# Proteome of retinoic acid-differentiated human SH-SY5Y neuroblastoma cells (AP4B1 wild type, vehicle) (1 to 418 of 7528)

SH-SY5Y is a human neuroblastoma line that takes on a neuron-like state when differentiated with all-trans retinoic acid. Here the wild-type cells were differentiated for five days, then given the DMSO vehicle alone as the untreated reference in a study of AP-4 deficiency, a childhood-onset hereditary spastic paraplegia. Whole-cell lysates were analysed by label-free proteomics.

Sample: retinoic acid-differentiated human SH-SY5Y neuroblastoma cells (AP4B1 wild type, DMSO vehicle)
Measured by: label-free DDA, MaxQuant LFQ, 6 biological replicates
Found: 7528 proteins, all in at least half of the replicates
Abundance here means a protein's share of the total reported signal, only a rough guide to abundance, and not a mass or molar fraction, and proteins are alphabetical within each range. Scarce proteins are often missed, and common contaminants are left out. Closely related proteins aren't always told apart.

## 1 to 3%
gene_name,description
ACTB,"Actin, cytoplasmic 1"
H2AC20/H2AC18,Histone H2A type 2-C
H2BC12/H2BC12L,Histone H2B type 1-K
H4C1,Histone H4
RPS27A,Ubiquitin-ribosomal protein eS31 fusion protein
TUBA1A/TUBA3D/TUBA3C/…,Tubulin alpha-1A chain

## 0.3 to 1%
gene_name,name
ACTG1,"Actin, cytoplasmic 2"
CALM3/CALM2/CALM1,Calmodulin-3
CFL1,Cofilin-1
DPYSL3,Dihydropyrimidinase-related protein 3
DPYSL5,Dihydropyrimidinase-related protein 5
EEF1A1/EEF1A1P5,Elongation factor 1-alpha 1
ENO1,Alpha-enolase
GAPDH,Glyceraldehyde-3-phosphate dehydrogenase
H1-2,Histone H1.2
H1-4,Histone H1.4
H1-5,Histone H1.5
H2BC11,Histone H2B type 1-J
H3-3A,Histone H3.3
H3C15,Histone H3.2
HNRNPA2B1,Heterogeneous nuclear ribonucleoproteins A2/B1
HSP90AA1,Heat shock protein HSP 90-alpha
HSP90AB1,Heat shock protein HSP 90-beta
HSP90B1,Endoplasmin
HSPA5,Endoplasmic reticulum chaperone BiP
HSPA6,Heat shock 70 kDa protein 6
HSPA8,Heat shock cognate 71 kDa protein
HSPD1,"60 kDa heat shock protein, mitochondrial"
LGALS1,Galectin-1
NPM1,Nucleophosmin
PFN1,Profilin-1
PKM,Pyruvate kinase PKM
PPIA,Peptidyl-prolyl cis-trans isomerase A
PTMA,Prothymosin alpha
RBP1,Retinol-binding protein 1
RPL11,Large ribosomal subunit protein uL5
STMN1,Stathmin
STMN2,Stathmin-2
TMSB10,Thymosin beta-10
TMSB4X,Thymosin beta-4
TPI1,Triosephosphate isomerase
TUBB,Tubulin beta chain
TUBB4B,Tubulin beta-4B chain
VGF,Neurosecretory protein VGF
YWHAE,14-3-3 protein epsilon
YWHAZ,14-3-3 protein zeta/delta

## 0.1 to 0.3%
symbol,description
ACTBL2,Beta-actin-like protein 2
ADRM1,Proteasomal ubiquitin receptor ADRM1
ANP32A,Acidic leucine-rich nuclear phosphoprotein 32 family member A
ARHGDIA,Rho GDP-dissociation inhibitor 1
ATP5F1A,"ATP synthase F(1) complex subunit alpha, mitochondrial"
ATP5F1B,"ATP synthase F(1) complex subunit beta, mitochondrial"
CALR,Calreticulin
CANX,Calnexin
CCT2,T-complex protein 1 subunit beta
CDC42,Cell division control protein 42 homolog
CKB,Creatine kinase B-type
CLTC,Clathrin heavy chain 1
CRMP1,Dihydropyrimidinase-related protein 1
CSE1L,Exportin-2
DHX9,ATP-dependent RNA helicase A
DPYSL2,Dihydropyrimidinase-related protein 2
EEF1G,Elongation factor 1-gamma
EEF2,Elongation factor 2
EIF4A1,Eukaryotic initiation factor 4A-I
EIF5A/EIF5AL1,Eukaryotic translation initiation factor 5A-1
ENO2,Gamma-enolase
FSCN1,Fascin
GAL,Galanin peptides
GDI1,Rab GDP dissociation inhibitor alpha
GSTP1,Glutathione S-transferase P
H1-0,Histone H1.0
H1-3,Histone H1.3
H2AX,Histone H2AX
H2AZ2/H2AZ1,Histone H2A.V
H3-7,Histone H3-7
HINT1,Adenosine 5'-monophosphoramidase HINT1
HMGB1/HMGB1P1,High mobility group protein B1
HMGN2,Non-histone chromosomal protein HMG-17
HNRNPA1,Heterogeneous nuclear ribonucleoprotein A1
HNRNPA3,Heterogeneous nuclear ribonucleoprotein A3
HNRNPC,Heterogeneous nuclear ribonucleoproteins C1/C2
HNRNPD,Heterogeneous nuclear ribonucleoprotein D0
HNRNPH1,Heterogeneous nuclear ribonucleoprotein H
HNRNPK,Heterogeneous nuclear ribonucleoprotein K
HNRNPL,Heterogeneous nuclear ribonucleoprotein L
HNRNPM,Heterogeneous nuclear ribonucleoprotein M
HNRNPU,Heterogeneous nuclear ribonucleoprotein U
HSPB1,Heat shock protein beta-1
HSPE1,"10 kDa heat shock protein, mitochondrial"
IARS1,"Isoleucine--tRNA ligase, cytoplasmic"
KHDRBS1,"KH domain-containing, RNA-binding, signal transduction-associated protein 1"
KIF3B,Kinesin-like protein KIF3B
LDHA,L-lactate dehydrogenase A chain
LDHB,L-lactate dehydrogenase B chain
LSM5,U6 snRNA-associated Sm-like protein LSm5
MAP1B,Microtubule-associated protein 1B
MARCKS,Myristoylated alanine-rich C-kinase substrate
MARCKSL1,MARCKS-related protein
MATR3,Matrin-3
MDH2,"Malate dehydrogenase, mitochondrial"
MIF,Macrophage migration inhibitory factor
MTPN,Myotrophin
NCL,Nucleolin
NONO,Non-POU domain-containing octamer-binding protein
NUCKS1,Nuclear ubiquitous casein and cyclin-dependent kinase substrate 1
P4HB,Protein disulfide-isomerase
PARK7,Parkinson disease protein 7
PCBP2,Poly(rC)-binding protein 2
PDIA3,Protein disulfide-isomerase A3
PDIA4,Protein disulfide-isomerase A4
PDIA6,Protein disulfide-isomerase A6
PEBP1,Phosphatidylethanolamine-binding protein 1
PGAM1,Phosphoglycerate mutase 1
PGK1,Phosphoglycerate kinase 1
PHB1,Prohibitin 1
PPIB,Peptidyl-prolyl cis-trans isomerase B
PRDX1,Peroxiredoxin-1
PRDX2,Peroxiredoxin-2
PRDX5,"Peroxiredoxin-5, mitochondrial"
PRKCSH,Glucosidase 2 subunit beta
PTBP1,Polypyrimidine tract-binding protein 1
PTMS,Parathymosin
RAN,GTP-binding nuclear protein Ran
RBMX,"RNA-binding motif protein, X chromosome"
RPL13,Large ribosomal subunit protein eL13
RPL15,Large ribosomal subunit protein eL15
RPL18A,Large ribosomal subunit protein eL20
RPL23A,Large ribosomal subunit protein uL23
RPL28,Large ribosomal subunit protein eL28
RPL29,Large ribosomal subunit protein eL29
RPL35,Large ribosomal subunit protein uL29
RPL7A,Large ribosomal subunit protein eL8
RPLP0/RPLP0P6,Large ribosomal subunit protein uL10
RPLP1,Large ribosomal subunit protein P1
RPLP2,Large ribosomal subunit protein P2
RPS12,Small ribosomal subunit protein eS12
RPS17,Small ribosomal subunit protein eS17
RPS19,Small ribosomal subunit protein eS19
RPS2,Small ribosomal subunit protein uS5
RPS3,Small ribosomal subunit protein uS3
RPS3A,Small ribosomal subunit protein eS1
RPS4X,"Small ribosomal subunit protein eS4, X isoform"
RPS6,Small ribosomal subunit protein eS6
RPS7,Small ribosomal subunit protein eS7
RPS8,Small ribosomal subunit protein eS8
SET,Protein SET
SFPQ,"Splicing factor, proline- and glutamine-rich"
SLC25A6,ADP/ATP translocase 3
SUMO2,Small ubiquitin-related modifier 2
SYMPK,Symplekin
TAF15,TATA-binding protein-associated factor 2N
TPM3,Tropomyosin alpha-3 chain
TPM4,Tropomyosin alpha-4 chain
TRIM28,Transcription intermediary factor 1-beta
TUBB2B,Tubulin beta-2B chain
TUBB3,Tubulin beta-3 chain
TUBB8/TUBB8B,Tubulin beta-8 chain
TXN,Thioredoxin
UBE2N,Ubiquitin-conjugating enzyme E2 N
UCHL1,Ubiquitin carboxyl-terminal hydrolase isozyme L1
VDAC1,Non-selective voltage-gated ion channel VDAC1
VDAC2,Non-selective voltage-gated ion channel VDAC2
VIM,Vimentin
YBX1,Y-box-binding protein 1
YWHAB,14-3-3 protein beta/alpha
YWHAG,14-3-3 protein gamma
YWHAQ,14-3-3 protein theta

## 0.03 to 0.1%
symbol,protein
ACAA2,"3-ketoacyl-CoA thiolase, mitochondrial"
ACLY,ATP-citrate synthase
ACOT7,Cytosolic acyl coenzyme A thioester hydrolase
ADH5,Alcohol dehydrogenase class-3
AHCY,Adenosylhomocysteinase
AKAP17A,A-kinase anchor protein 17A
AKR1B1,Aldo-keto reductase family 1 member B1
ALDH7A1,Alpha-aminoadipic semialdehyde dehydrogenase
ALDOA,Fructose-bisphosphate aldolase A
ALYREF,THO complex subunit 4
ANP32B,Acidic leucine-rich nuclear phosphoprotein 32 family member B
ANP32E,Acidic leucine-rich nuclear phosphoprotein 32 family member E
APEX1,DNA repair nuclease/redox regulator APEX1
ARF1,ADP-ribosylation factor 1
ARF4,ADP-ribosylation factor 4
ARF5,ADP-ribosylation factor 5
ATP5F1C,"ATP synthase F(1) complex subunit gamma, mitochondrial"
ATP5F1D,"ATP synthase F(1) complex subunit delta, mitochondrial"
ATP5ME,"ATP synthase F(0) complex subunit e, mitochondrial"
ATP5PB,"ATP synthase peripheral stalk subunit b, mitochondrial"
ATP5PD,"ATP synthase peripheral stalk subunit d, mitochondrial"
BANF1,Barrier-to-autointegration factor
BASP1,Brain acid soluble protein 1
BTF3L4,Transcription factor BTF3 homolog 4
C1QBP,"Complement component 1 Q subcomponent-binding protein, mitochondrial"
CACYBP,Calcyclin-binding protein
CALU,Calumenin
CAP1,Adenylyl cyclase-associated protein 1
CARHSP1,Calcium-regulated heat-stable protein 1
CBX1,Chromobox protein homolog 1
CBX5,Chromobox protein homolog 5
CCT3,T-complex protein 1 subunit gamma
CCT4,T-complex protein 1 subunit delta
CCT5,T-complex protein 1 subunit epsilon
CCT6A,T-complex protein 1 subunit zeta
CCT7,T-complex protein 1 subunit eta
CCT8,T-complex protein 1 subunit theta
CLIC1,Chloride intracellular channel protein 1
CLIP1,CAP-Gly domain-containing linker protein 1
CNP,"2',3'-cyclic-nucleotide 3'-phosphodiesterase"
CRABP1,Cellular retinoic acid-binding protein 1
CRABP2,Cellular retinoic acid-binding protein 2
CRIP2,Cysteine-rich protein 2
CTSB,Cathepsin B
CUTA,Protein CutA
CYCS,Cytochrome c
DBH,Dopamine beta-hydroxylase
DBN1,Drebrin
DDAH1,"N(G),N(G)-dimethylarginine dimethylaminohydrolase 1"
DDAH2,Putative hydrolase DDAH2
DDX39B,Spliceosome RNA helicase DDX39B
DDX3X,ATP-dependent RNA helicase DDX3X
DDX5,Probable ATP-dependent RNA helicase DDX5
DYNC1H1,Cytoplasmic dynein 1 heavy chain 1
DYNC1I2,Cytoplasmic dynein 1 intermediate chain 2
DYNC2H1,Cytoplasmic dynein 2 heavy chain 1
DYNLL1,"Dynein light chain 1, cytoplasmic"
EEF1A2,Elongation factor 1-alpha 2
EEF1D,Elongation factor 1-delta
EIF1,Eukaryotic translation initiation factor 1
EIF2S1,Eukaryotic translation initiation factor 2 subunit 1
EIF4H,Eukaryotic translation initiation factor 4H
ELAVL4,ELAV-like protein 4
ERH,Enhancer of rudimentary homolog
ETFA,"Electron transfer flavoprotein subunit alpha, mitochondrial"
FABP5,Fatty acid-binding protein 5
FASN,Fatty acid synthase
FDPS,Farnesyl pyrophosphate synthase
FKBP1A,Peptidyl-prolyl cis-trans isomerase FKBP1A
FKBP4,Peptidyl-prolyl cis-trans isomerase FKBP4
FUBP1,Far upstream element-binding protein 1
GANAB,Neutral alpha-glucosidase AB
GAP43,Neuromodulin
GDI2,Rab GDP dissociation inhibitor beta
GNAS,Guanine nucleotide-binding protein G(s) subunit alpha isoforms short
GNB1,Guanine nucleotide-binding protein G(I)/G(S)/G(T) subunit beta-1
GNB2,Guanine nucleotide-binding protein G(I)/G(S)/G(T) subunit beta-2
GPI,Glucose-6-phosphate isomerase
H1-10,Histone H1.10
HADHA,"Trifunctional enzyme subunit alpha, mitochondrial"
HADHB,"Trifunctional enzyme subunit beta, mitochondrial"
HDGF,Hepatoma-derived growth factor
HMGB2,High mobility group protein B2
HMGB3,High mobility group protein B3
HMGN1,Non-histone chromosomal protein HMG-14
HNRNPA0,Heterogeneous nuclear ribonucleoprotein A0
HNRNPAB,Heterogeneous nuclear ribonucleoprotein A/B
HNRNPDL,Heterogeneous nuclear ribonucleoprotein D-like
HNRNPH3,Heterogeneous nuclear ribonucleoprotein H3
HNRNPR,Heterogeneous nuclear ribonucleoprotein R
HNRNPUL2,Heterogeneous nuclear ribonucleoprotein U-like protein 2
HSD17B10,3-hydroxyacyl-CoA dehydrogenase type-2
HSPA1A/HSPA1B,Heat shock 70 kDa protein 1A
HSPA4,Heat shock 70 kDa protein 4
HSPA9,"Stress-70 protein, mitochondrial"
HSPH1,Heat shock protein 105 kDa
HYOU1,Hypoxia up-regulated protein 1
IDH1,Isocitrate dehydrogenase [NADP] cytoplasmic
IDH2,"Isocitrate dehydrogenase [NADP], mitochondrial"
ILF2,Interleukin enhancer-binding factor 2
ILF3,Interleukin enhancer-binding factor 3
IMMT,MICOS complex subunit MIC60
INA,Alpha-internexin
KDSR,3-ketodihydrosphingosine reductase
KHSRP,Far upstream element-binding protein 2
KIF5B,Kinesin-1 heavy chain
KPNB1,Importin subunit beta-1
LMNB1,Lamin-B1
LRPPRC,"Leucine-rich PPR motif-containing protein, mitochondrial"
LRRC59,Leucine-rich repeat-containing protein 59
LYPLA2,Acyl-protein thioesterase 2
MACROH2A1,Core histone macro-H2A.1
MACROH2A2,Core histone macro-H2A.2
MANF,Mesencephalic astrocyte-derived neurotrophic factor
MAP4,Microtubule-associated protein 4
MAPRE1,Microtubule-associated protein RP/EB family member 1
MDH1,"Malate dehydrogenase, cytoplasmic"
MDK,Midkine
MYH10,Myosin-10
MYH9,Myosin-9
MYL12B/MYL12A,Myosin regulatory light chain 12B
MYL6B,Myosin light chain 6B
MYO9B,Unconventional myosin-IXb
NACA,Nascent polypeptide-associated complex subunit alpha
NASP,Nuclear autoantigenic sperm protein
NCAM1,Neural cell adhesion molecule 1
NEDD8,Ubiquitin-like protein NEDD8
NES,Nestin
NME1,Nucleoside diphosphate kinase A
NME2,Nucleoside diphosphate kinase B
NUDC,Nuclear migration protein nudC
NUTF2,Nuclear transport factor 2
PAFAH1B2,Platelet-activating factor acetylhydrolase IB subunit alpha2
PAFAH1B3,Platelet-activating factor acetylhydrolase IB subunit alpha1
PAICS,Bifunctional phosphoribosylaminoimidazole carboxylase/phosphoribosylaminoimidazole succinocarboxamide synthetase
PARP1,Poly [ADP-ribose] polymerase 1
PCBP1,Poly(rC)-binding protein 1
PFKM,"ATP-dependent 6-phosphofructokinase, muscle type"
PFN2,Profilin-2
PGD,"6-phosphogluconate dehydrogenase, decarboxylating"
PHB2,Prohibitin-2
PHGDH,D-3-phosphoglycerate dehydrogenase
PHPT1,14 kDa phosphohistidine phosphatase
PPA1,Inorganic pyrophosphatase
PPP1CB,Serine/threonine-protein phosphatase PP1-beta catalytic subunit
PPP2CA,Serine/threonine-protein phosphatase 2A catalytic subunit alpha isoform
PPP2R1A,Serine/threonine-protein phosphatase 2A 65 kDa regulatory subunit A alpha isoform
PRDX3,"Thioredoxin-dependent peroxide reductase, mitochondrial"
PRDX6,Peroxiredoxin-6
PRPF19,Pre-mRNA-processing factor 19
PSIP1,PC4 and SFRS1-interacting protein
PSMA5,Proteasome subunit alpha type-5
PSMA7,Proteasome subunit alpha type-7
PSME1,Proteasome activator complex subunit 1
PTGES3,Prostaglandin E synthase 3
RAB10,Ras-related protein Rab-10
RAB1B,Ras-related protein Rab-1B
RAB33A,Ras-related protein Rab-33A
RAB6A,Ras-related protein Rab-6A
RAC1/RAC2,Ras-related C3 botulinum toxin substrate 1
RACK1,Small ribosomal subunit protein RACK1
RALY,RNA-binding protein Raly
RANBP1,Ran-specific GTPase-activating protein
RHOA,Transforming protein RhoA
RPL10A,Large ribosomal subunit protein uL1
RPL12,Large ribosomal subunit protein uL11
RPL13A,Large ribosomal subunit protein uL13
RPL14,Large ribosomal subunit protein eL14
RPL17,Large ribosomal subunit protein uL22
RPL18,Large ribosomal subunit protein eL18
RPL21,Large ribosomal subunit protein eL21
RPL22,Large ribosomal subunit protein eL22
RPL23,Large ribosomal subunit protein uL14
RPL26,Large ribosomal subunit protein uL24
RPL27,Large ribosomal subunit protein eL27
RPL27A,Large ribosomal subunit protein uL15
RPL3,Large ribosomal subunit protein uL3
RPL30,Large ribosomal subunit protein eL30
RPL31,Large ribosomal subunit protein eL31
RPL32,Large ribosomal subunit protein eL32
RPL34,Large ribosomal subunit protein eL34
RPL37A,Large ribosomal subunit protein eL43
RPL4,Large ribosomal subunit protein uL4
RPL5,Large ribosomal subunit protein uL18
RPL6,Large ribosomal subunit protein eL6
RPL7,Large ribosomal subunit protein uL30
RPL9,Large ribosomal subunit protein uL6
RPN2,Dolichyl-diphosphooligosaccharide--protein glycosyltransferase subunit 2
RPS10,Small ribosomal subunit protein eS10
RPS11,Small ribosomal subunit protein uS17
RPS13,Small ribosomal subunit protein uS15
RPS14,Small ribosomal subunit protein uS11
RPS15A,Small ribosomal subunit protein uS8
RPS16,Small ribosomal subunit protein uS9
RPS18,Small ribosomal subunit protein uS13
RPS20,Small ribosomal subunit protein uS10
RPS24,Small ribosomal subunit protein eS24
RPS25,Small ribosomal subunit protein eS25
RPS26/RPS26P11,Small ribosomal subunit protein eS26
RPS5,Small ribosomal subunit protein uS7
RPS9,Small ribosomal subunit protein uS4
RPSA,Small ribosomal subunit protein uS2
RTN1,Reticulon-1
RTN3,Reticulon-3
RUVBL2,RuvB-like 2
SEPTIN2,Septin-2
SEPTIN6,Septin-6
SEPTIN7,Septin-7
SEPTIN9,Septin-9
SERBP1,SERPINE1 mRNA-binding protein 1
SERPINH1,Serpin H1
SH3BGRL3,SH3 domain-binding glutamic acid-rich-like protein 3
SLC25A3,Solute carrier family 25 member 3
SLC25A5,ADP/ATP translocase 2
SMAD2,Mothers against decapentaplegic homolog 2
SNRPD1,Small nuclear ribonucleoprotein Sm D1
SNRPD3,Small nuclear ribonucleoprotein Sm D3
SNRPE,Small nuclear ribonucleoprotein E
SNRPF,Small nuclear ribonucleoprotein F
SOD1,Superoxide dismutase [Cu-Zn]
SPTAN1,"Spectrin alpha chain, non-erythrocytic 1"
SPTBN1,"Spectrin beta chain, non-erythrocytic 1"
SRI,Sorcin
SRP14,Signal recognition particle 14 kDa protein
SRP9,Signal recognition particle 9 kDa protein
SRSF1,Serine/arginine-rich splicing factor 1
SRSF2,Serine/arginine-rich splicing factor 2
SRSF3,Serine/arginine-rich splicing factor 3
SSB,Lupus La protein
SSBP1,"Single-stranded DNA-binding protein, mitochondrial"
STIP1,Stress-induced-phosphoprotein 1
SUB1,Activated RNA polymerase II transcriptional coactivator p15
SYNCRIP,Heterogeneous nuclear ribonucleoprotein Q
TAGLN2,Transgelin-2
TBCA,Tubulin-specific chaperone A
TCP1,T-complex protein 1 subunit alpha
TKT,Transketolase
TMSB15B/TMSB15A,Thymosin beta-15B
TSPAN14,Tetraspanin-14
TUBB2A,Tubulin beta-2A chain
TUBB6,Tubulin beta-6 chain
U2AF1,Splicing factor U2AF 35 kDa subunit
UBA1,Ubiquitin-like modifier-activating enzyme 1
UBE2L3/UBE2L5,Ubiquitin-conjugating enzyme E2 L3
VAT1,Synaptic vesicle membrane protein VAT-1 homolog
VCP,Transitional endoplasmic reticulum ATPase
VTA1,Vacuolar protein sorting-associated protein VTA1 homolog
XRCC5,X-ray repair cross-complementing protein 5
XRCC6,X-ray repair cross-complementing protein 6
YWHAH,14-3-3 protein eta

Histones, actins, tubulins, chaperones and glycolytic enzymes lead the list, as expected for a whole-cell lysate. Neuronal proteins such as DPYSL5, DPYSL3, STMN2 and the neurosecretory protein VGF rank high, consistent with a neuron-like phenotype. Cellular retinol-binding protein RBP1 is also prominent, in keeping with retinoic acid differentiation.